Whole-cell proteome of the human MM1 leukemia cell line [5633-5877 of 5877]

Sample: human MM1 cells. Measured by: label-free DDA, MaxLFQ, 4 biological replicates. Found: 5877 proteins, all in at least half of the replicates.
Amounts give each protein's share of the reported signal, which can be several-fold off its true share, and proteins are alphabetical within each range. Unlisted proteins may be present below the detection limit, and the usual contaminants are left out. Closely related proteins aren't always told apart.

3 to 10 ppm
{"Gene": "MEN1", "Protein name": "Menin"}

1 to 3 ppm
{"Gene name": "AASS", "Description": "Alpha-aminoadipic semialdehyde synthase, mitochondrial"}
{"Gene name": "ABITRAM", "Description": "Protein Abitram"}
{"Gene name": "ACAD10", "Description": "Acyl-CoA dehydrogenase family member 10"}
{"Gene name": "ALDH1L2", "Description": "Mitochondrial 10-formyltetrahydrofolate dehydrogenase"}
{"Gene name": "ALKBH3", "Description": "Alpha-ketoglutarate-dependent dioxygenase alkB homolog 3"}
{"Gene name": "ANAPC10", "Description": "Anaphase-promoting complex subunit 10"}
{"Gene name": "ANAPC16", "Description": "Anaphase-promoting complex subunit 16"}
{"Gene name": "ANKRD46", "Description": "Ankyrin repeat domain-containing protein 46"}
{"Gene name": "AP5S1", "Description": "AP-5 complex subunit sigma-1"}
{"Gene name": "ARHGAP12", "Description": "Rho GTPase-activating protein 12"}
{"Gene name": "ARK2N", "Description": "Protein ARK2N"}
{"Gene name": "ARMH3", "Description": "Armadillo-like helical domain-containing protein 3"}
{"Gene name": "ATG2B", "Description": "Autophagy-related protein 2 homolog B"}
{"Gene name": "ATN1", "Description": "Atrophin-1"}
{"Gene name": "ATP11A", "Description": "Phospholipid-transporting ATPase IH"}
{"Gene name": "B4GALT5", "Description": "Beta-1,4-galactosyltransferase 5"}
{"Gene name": "BAD", "Description": "Bcl2-associated agonist of cell death"}
{"Gene name": "BARX1", "Description": "Homeobox protein BarH-like 1"}
{"Gene name": "BEND3", "Description": "BEN domain-containing protein 3"}
{"Gene name": "BIRC5", "Description": "Baculoviral IAP repeat-containing protein 5"}
{"Gene name": "BORCS8", "Description": "BLOC-1-related complex subunit 8"}
{"Gene name": "BSDC1", "Description": "BSD domain-containing protein 1"}
{"Gene name": "C2orf69", "Description": "Mitochondrial protein C2orf69"}
{"Gene name": "CDH2", "Description": "Cadherin-2"}
{"Gene name": "CENPP", "Description": "Centromere protein P"}
{"Gene name": "CENPT", "Description": "Centromere protein T"}
{"Gene name": "CEP41", "Description": "Centrosomal protein of 41 kDa"}
{"Gene name": "CEP44", "Description": "Centrosomal protein of 44 kDa"}
{"Gene name": "CHCHD1", "Description": "Small ribosomal subunit protein mS37"}
{"Gene name": "CHCHD7", "Description": "Coiled-coil-helix-coiled-coil-helix domain-containing protein 7"}
{"Gene name": "CLEC3B", "Description": "Tetranectin"}
{"Gene name": "CLIP2", "Description": "CAP-Gly domain-containing linker protein 2"}
{"Gene name": "COL18A1", "Description": "Collagen alpha-1(XVIII) chain"}
{"Gene name": "CRCP", "Description": "DNA-directed RNA polymerase III subunit RPC9"}
{"Gene name": "CSNK1G1", "Description": "Casein kinase I isoform gamma-1"}
{"Gene name": "CTDSP1", "Description": "Carboxy-terminal domain RNA polymerase II polypeptide A small phosphatase 1"}
{"Gene name": "CTIF", "Description": "CBP80/20-dependent translation initiation factor"}
{"Gene name": "CTNNB1", "Description": "Catenin beta-1"}
{"Gene name": "CTU1", "Description": "Cytoplasmic tRNA 2-thiolation protein 1"}
{"Gene name": "CXCR2", "Description": "C-X-C chemokine receptor type 2"}
{"Gene name": "CYBRD1", "Description": "Plasma membrane ascorbate-dependent reductase CYBRD1"}
{"Gene name": "CYFIP2", "Description": "Cytoplasmic FMR1-interacting protein 2"}
{"Gene name": "CYP1B1", "Description": "Cytochrome P450 1B1"}
{"Gene name": "CYTH4", "Description": "Cytohesin-4"}
{"Gene name": "DESI2", "Description": "Deubiquitinase DESI2"}
{"Gene name": "DHX34", "Description": "Probable ATP-dependent RNA helicase DHX34"}
{"Gene name": "DIAPH3", "Description": "Protein diaphanous homolog 3"}
{"Gene name": "DNAJB14", "Description": "DnaJ homolog subfamily B member 14"}
{"Gene name": "DNAJC15", "Description": "DnaJ homolog subfamily C member 15"}
{"Gene name": "DUSP11", "Description": "RNA/RNP complex-1-interacting phosphatase"}
{"Gene name": "ECM1", "Description": "Extracellular matrix protein 1"}
{"Gene name": "EEIG2", "Description": "EEIG family member 2"}
{"Gene name": "EHBP1", "Description": "EH domain-binding protein 1"}
{"Gene name": "ELAVL2/ELAVL4", "Description": "ELAV-like protein 2"}
{"Gene name": "ELF2", "Description": "ETS-related transcription factor Elf-2"}
{"Gene name": "EMC4", "Description": "ER membrane protein complex subunit 4"}
{"Gene name": "EMC9", "Description": "ER membrane protein complex subunit 9"}
{"Gene name": "EPS8", "Description": "Epidermal growth factor receptor kinase substrate 8"}
{"Gene name": "FAM111A", "Description": "Serine protease FAM111A"}
{"Gene name": "FAM120B", "Description": "Constitutive coactivator of peroxisome proliferator-activated receptor gamma"}
{"Gene name": "FAM83H", "Description": "Protein FAM83H"}
{"Gene name": "FAM8A1", "Description": "Protein FAM8A1"}
{"Gene name": "FAM98C", "Description": "Protein FAM98C"}
{"Gene name": "FBXL20", "Description": "F-box/LRR-repeat protein 20"}
{"Gene name": "FBXL6", "Description": "F-box/LRR-repeat protein 6"}
{"Gene name": "FCHSD1", "Description": "F-BAR and double SH3 domains protein 1"}
{"Gene name": "FKBP7", "Description": "Peptidyl-prolyl cis-trans isomerase FKBP7"}
{"Gene name": "FMNL2", "Description": "Formin-like protein 2"}
{"Gene name": "FRMD8", "Description": "FERM domain-containing protein 8"}
{"Gene name": "GNA12", "Description": "Guanine nucleotide-binding protein subunit alpha-12"}
{"Gene name": "GTF3C6", "Description": "General transcription factor 3C polypeptide 6"}
{"Gene name": "GTPBP8", "Description": "GTP-binding protein 8"}
{"Gene name": "GTSE1", "Description": "G2 and S phase-expressed protein 1"}
{"Gene name": "HAUS2", "Description": "HAUS augmin-like complex subunit 2"}
{"Gene name": "HAUS8", "Description": "HAUS augmin-like complex subunit 8"}
{"Gene name": "HDAC8", "Description": "Histone deacetylase 8"}
{"Gene name": "HEMK2", "Description": "Methyltransferase HEMK2"}
{"Gene name": "HMCES", "Description": "Abasic site processing protein HMCES"}
{"Gene name": "HSPG2", "Description": "Basement membrane-specific heparan sulfate proteoglycan core protein"}
{"Gene name": "HUS1", "Description": "Checkpoint protein HUS1"}
{"Gene name": "ICAM2", "Description": "Intercellular adhesion molecule 2"}
{"Gene name": "IFRD2", "Description": "Interferon-related developmental regulator 2"}
{"Gene name": "IFT20", "Description": "Intraflagellar transport protein 20 homolog"}
{"Gene name": "IFT74", "Description": "Intraflagellar transport protein 74 homolog"}
{"Gene name": "ING3", "Description": "Inhibitor of growth protein 3"}
{"Gene name": "INO80C", "Description": "INO80 complex subunit C"}
{"Gene name": "INPP4B", "Description": "Inositol polyphosphate 4-phosphatase type II"}
{"Gene name": "INTS15", "Description": "Integrator complex subunit 15"}
{"Gene name": "IP6K1", "Description": "Inositol hexakisphosphate kinase 1"}
{"Gene name": "IQCB1", "Description": "IQ calmodulin-binding motif-containing protein 1"}
{"Gene name": "ITFG2", "Description": "KICSTOR complex protein ITFG2"}
{"Gene name": "KANSL2", "Description": "KAT8 regulatory NSL complex subunit 2"}
{"Gene name": "KAT5", "Description": "Histone acetyltransferase KAT5"}
{"Gene name": "KCNN4", "Description": "Intermediate conductance calcium-activated potassium channel protein 4"}
{"Gene name": "KCTD12", "Description": "BTB/POZ domain-containing protein KCTD12"}
{"Gene name": "KCTD15", "Description": "BTB/POZ domain-containing protein KCTD15"}
{"Gene name": "LIN54", "Description": "Protein lin-54 homolog"}
{"Gene name": "LIN9", "Description": "Protein lin-9 homolog"}
{"Gene name": "LRRC41", "Description": "Leucine-rich repeat-containing protein 41"}
{"Gene name": "LRRC8A", "Description": "Volume-regulated anion channel subunit LRRC8A"}
{"Gene name": "LYRM4", "Description": "LYR motif-containing protein 4"}
{"Gene name": "M0R150", "Description": ""}
{"Gene name": "MAP1A", "Description": "Microtubule-associated protein 1A"}
{"Gene name": "MBIP", "Description": "MAP3K12-binding inhibitory protein 1"}
{"Gene name": "MED19", "Description": "Mediator of RNA polymerase II transcription subunit 19"}
{"Gene name": "MED9", "Description": "Mediator of RNA polymerase II transcription subunit 9"}
{"Gene name": "MFSD12", "Description": "Major facilitator superfamily domain-containing protein 12"}
{"Gene name": "MIB1", "Description": "E3 ubiquitin-protein ligase MIB1"}
{"Gene name": "MIEF1", "Description": "Mitochondrial dynamics protein MIEF1"}
{"Gene name": "MLX", "Description": "Max-like protein X"}
{"Gene name": "MMACHC", "Description": "Cyanocobalamin reductase / alkylcobalamin dealkylase"}
{"Gene name": "MRPS21", "Description": "Small ribosomal subunit protein bS21m"}
{"Gene name": "MTARC1", "Description": "Mitochondrial amidoxime-reducing component 1"}
{"Gene name": "MTERF3", "Description": "Transcription termination factor 3, mitochondrial"}
{"Gene name": "MYL9", "Description": "Myosin regulatory light polypeptide 9"}
{"Gene name": "MZT1", "Description": "Mitotic-spindle organizing protein 1"}
{"Gene name": "NAA38", "Description": "N-alpha-acetyltransferase 38, NatC auxiliary subunit"}
{"Gene name": "NAB2", "Description": "NGFI-A-binding protein 2"}
{"Gene name": "NAGPA", "Description": "N-acetylglucosamine-1-phosphodiester alpha-N-acetylglucosaminidase"}
{"Gene name": "NAV3", "Description": "Neuron navigator 3"}
{"Gene name": "NCOA4", "Description": "Nuclear receptor coactivator 4"}
{"Gene name": "NDUFAF5", "Description": "Arginine-hydroxylase NDUFAF5, mitochondrial"}
{"Gene name": "NFIA", "Description": "Nuclear factor 1 A-type"}
{"Gene name": "NLRP3", "Description": "NACHT, LRR and PYD domains-containing protein 3"}
{"Gene name": "NOL12", "Description": "Nucleolar protein 12"}
{"Gene name": "NOTCH1", "Description": "Neurogenic locus notch homolog protein 1"}
{"Gene name": "NPAT", "Description": "Protein NPAT"}
{"Gene name": "NSL1", "Description": "Kinetochore-associated protein NSL1 homolog"}
{"Gene name": "NTAN1", "Description": "Protein N-terminal asparagine amidohydrolase"}
{"Gene name": "ORAI1", "Description": "Calcium release-activated calcium channel protein 1"}
{"Gene name": "OSBPL2", "Description": "Oxysterol-binding protein-related protein 2"}
{"Gene name": "OTUD5", "Description": "OTU domain-containing protein 5"}
{"Gene name": "PALD1", "Description": "Paladin"}
{"Gene name": "PDSS2", "Description": "All trans-polyprenyl-diphosphate synthase PDSS2"}
{"Gene name": "PEDS1", "Description": "Plasmanylethanolamine desaturase 1"}
{"Gene name": "PFKFB2", "Description": "6-phosphofructo-2-kinase/fructose-2,6-bisphosphatase 2"}
{"Gene name": "PHACTR2", "Description": "Phosphatase and actin regulator 2"}
{"Gene name": "PHACTR3", "Description": "Phosphatase and actin regulator 3"}
{"Gene name": "PHF23", "Description": "PHD finger protein 23"}
{"Gene name": "PI4K2B", "Description": "Phosphatidylinositol 4-kinase type 2-beta"}
{"Gene name": "PIGB", "Description": "GPI alpha-1,2-mannosyltransferase 3"}
{"Gene name": "PIGO", "Description": "GPI ethanolamine phosphate transferase 3, catalytic subunit"}
{"Gene name": "PKMYT1", "Description": "Membrane-associated tyrosine- and threonine-specific cdc2-inhibitory kinase"}
{"Gene name": "PKNOX1", "Description": "Homeobox protein PKNOX1"}
{"Gene name": "POLM", "Description": "DNA-directed DNA/RNA polymerase mu"}
{"Gene name": "POLR3F", "Description": "DNA-directed RNA polymerase III subunit RPC6"}
{"Gene name": "PORCN", "Description": "Protein-serine O-palmitoleoyltransferase porcupine"}
{"Gene name": "PPFIBP2", "Description": "Liprin-beta-2"}
{"Gene name": "PRICKLE1", "Description": "Prickle-like protein 1"}
{"Gene name": "PTPN18", "Description": "Tyrosine-protein phosphatase non-receptor type 18"}
{"Gene name": "RAB33B", "Description": "Ras-related protein Rab-33B"}
{"Gene name": "RBM4B", "Description": "RNA-binding protein 4B"}
{"Gene name": "RC3H1", "Description": "Roquin-1"}
{"Gene name": "RDH10", "Description": "Retinol dehydrogenase 10"}
{"Gene name": "RIN3", "Description": "Ras and Rab interactor 3"}
{"Gene name": "RIOX2", "Description": "Ribosomal oxygenase 2"}
{"Gene name": "RMI1", "Description": "RecQ-mediated genome instability protein 1"}
{"Gene name": "RNF138", "Description": "E3 ubiquitin-protein ligase RNF138"}
{"Gene name": "RNPC3", "Description": "RNA-binding region-containing protein 3"}
{"Gene name": "ROR2", "Description": "Tyrosine-protein kinase transmembrane receptor ROR2"}
{"Gene name": "RYBP", "Description": "RING1 and YY1-binding protein"}
{"Gene name": "SCARA5", "Description": "Scavenger receptor class A member 5"}
{"Gene name": "SELENOK", "Description": "Selenoprotein K"}
{"Gene name": "SELENON", "Description": "Selenoprotein N"}
{"Gene name": "SEMA4D", "Description": "Semaphorin-4D"}
{"Gene name": "SENP7", "Description": "Sentrin-specific protease 7"}
{"Gene name": "SH3PXD2B", "Description": "SH3 and PX domain-containing protein 2B"}
{"Gene name": "SHFL", "Description": "Shiftless antiviral inhibitor of ribosomal frameshifting protein"}
{"Gene name": "SLC16A7", "Description": "Monocarboxylate transporter 2"}
{"Gene name": "SLC27A1", "Description": "Long-chain fatty acid transport protein 1"}
{"Gene name": "SLC35B1", "Description": "Solute carrier family 35 member B1"}
{"Gene name": "SLC35F6", "Description": "Solute carrier family 35 member F6"}
{"Gene name": "SLC66A3", "Description": "Solute carrier family 66 member 3"}
{"Gene name": "SLC7A6OS", "Description": "Probable RNA polymerase II nuclear localization protein SLC7A6OS"}
{"Gene name": "SMAD1", "Description": "Mothers against decapentaplegic homolog 1"}
{"Gene name": "SMAD5", "Description": "Mothers against decapentaplegic homolog 5"}
{"Gene name": "SMIM8", "Description": "Small integral membrane protein 8"}
{"Gene name": "SPINT1", "Description": "Kunitz-type protease inhibitor 1"}
{"Gene name": "SRD5A3", "Description": "Polyprenal reductase"}
{"Gene name": "SUMF1", "Description": "Formylglycine-generating enzyme"}
{"Gene name": "TADA2B", "Description": "Transcriptional adapter 2-beta"}
{"Gene name": "TAF5L", "Description": "TAF5-like RNA polymerase II p300/CBP-associated factor-associated factor 65 kDa subunit 5L"}
{"Gene name": "TANC1", "Description": "Protein TANC1"}
{"Gene name": "TBC1D10A", "Description": "TBC1 domain family member 10A"}
{"Gene name": "TBC1D10C", "Description": "Carabin"}
{"Gene name": "TCEAL1", "Description": "Transcription elongation factor A protein-like 1"}
{"Gene name": "TENT2", "Description": "Poly(A) RNA polymerase GLD2"}
{"Gene name": "TFE3", "Description": "Transcription factor E3"}
{"Gene name": "TJP2", "Description": "Tight junction protein 2"}
{"Gene name": "TLK1", "Description": "Serine/threonine-protein kinase tousled-like 1"}
{"Gene name": "TM7SF3", "Description": "Transmembrane 7 superfamily member 3"}
{"Gene name": "TMEM104", "Description": "Transmembrane protein 104"}
{"Gene name": "TMEM35B", "Description": "Transmembrane protein 35B"}
{"Gene name": "TMEM69", "Description": "Transmembrane protein 69"}
{"Gene name": "TMEM9", "Description": "Proton-transporting V-type ATPase complex assembly regulator TMEM9"}
{"Gene name": "TNFSF13B", "Description": "Tumor necrosis factor ligand superfamily member 13B"}
{"Gene name": "TOMM6", "Description": "Mitochondrial import receptor subunit TOM6 homolog"}
{"Gene name": "TOP3A", "Description": "DNA topoisomerase 3-alpha"}
{"Gene name": "TOP3B", "Description": "DNA topoisomerase 3-beta-1"}
{"Gene name": "TRIM11", "Description": "E3 ubiquitin-protein ligase TRIM11"}
{"Gene name": "TSC1", "Description": "Hamartin"}
{"Gene name": "TSR2", "Description": "Pre-rRNA-processing protein TSR2 homolog"}
{"Gene name": "TUBGCP5", "Description": "Gamma-tubulin complex component 5"}
{"Gene name": "TXNDC15", "Description": "Thioredoxin domain-containing protein 15"}
{"Gene name": "UEVLD", "Description": "Ubiquitin-conjugating enzyme E2 variant 3"}
{"Gene name": "USP1", "Description": "Ubiquitin carboxyl-terminal hydrolase 1"}
{"Gene name": "VAV3", "Description": "Guanine nucleotide exchange factor VAV3"}
{"Gene name": "WBP4", "Description": "WW domain-binding protein 4"}
{"Gene name": "WDFY2", "Description": "WD repeat and FYVE domain-containing protein 2"}
{"Gene name": "WDFY3", "Description": "WD repeat and FYVE domain-containing protein 3"}
{"Gene name": "WDR59", "Description": "GATOR2 complex protein WDR59"}
{"Gene name": "WDR6", "Description": "tRNA (34-2'-O)-methyltransferase regulator WDR6"}
{"Gene name": "WDR73", "Description": "Integrator complex assembly factor WDR73"}
{"Gene name": "WEE1", "Description": "Wee1-like protein kinase"}
{"Gene name": "YBEY", "Description": "Endoribonuclease YbeY"}
{"Gene name": "YEATS2", "Description": "YEATS domain-containing protein 2"}
{"Gene name": "YIPF3", "Description": "Protein YIPF3"}
{"Gene name": "YOD1", "Description": "Ubiquitin thioesterase OTU1"}
{"Gene name": "YRDC", "Description": "Threonylcarbamoyl-AMP synthase"}
{"Gene name": "YY2", "Description": "Transcription factor YY2"}
{"Gene name": "ZBTB14", "Description": "Zinc finger and BTB domain-containing protein 14"}
{"Gene name": "ZBTB21", "Description": "Zinc finger and BTB domain-containing protein 21"}
{"Gene name": "ZBTB7B", "Description": "Zinc finger and BTB domain-containing protein 7B"}
{"Gene name": "ZC3H12D", "Description": "Probable ribonuclease ZC3H12D"}
{"Gene name": "ZCCHC9", "Description": "Zinc finger CCHC domain-containing protein 9"}
{"Gene name": "ZNF121", "Description": "Zinc finger protein 121"}
{"Gene name": "ZNF184", "Description": "Zinc finger protein 184"}
{"Gene name": "ZNF48", "Description": "Zinc finger protein 48"}
{"Gene name": "ZNF618", "Description": "Zinc finger protein 618"}
{"Gene name": "ZNHIT3", "Description": "Zinc finger HIT domain-containing protein 3"}
{"Gene name": "ZZZ3", "Description": "ZZ-type zinc finger-containing protein 3"}

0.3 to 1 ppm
{"Symbol": "ABHD6", "Protein": "Monoacylglycerol lipase ABHD6"}
{"Symbol": "C1GALT1C1", "Protein": "C1GALT1-specific chaperone 1"}
{"Symbol": "CDK5RAP1", "Protein": "Mitochondrial tRNA methylthiotransferase CDK5RAP1"}
{"Symbol": "KCNA3", "Protein": "Potassium voltage-gated channel subfamily A member 3"}
{"Symbol": "LONP2", "Protein": "Lon protease homolog 2, peroxisomal"}
{"Symbol": "MAFK", "Protein": "Transcription factor MafK"}
{"Symbol": "PARP9", "Protein": "Protein mono-ADP-ribosyltransferase PARP9"}
{"Symbol": "POT1", "Protein": "Protection of telomeres protein 1"}
{"Symbol": "QSOX2", "Protein": "Sulfhydryl oxidase 2"}
{"Symbol": "TCAF1", "Protein": "TRPM8 channel-associated factor 1"}
{"Symbol": "TMEM50A", "Protein": "Transmembrane protein 50A"}
{"Symbol": "TRAPPC2/TRAPPC2B", "Protein": "Trafficking protein particle complex subunit 2"}
{"Symbol": "TRIM13", "Protein": "E3 ubiquitin-protein ligase TRIM13"}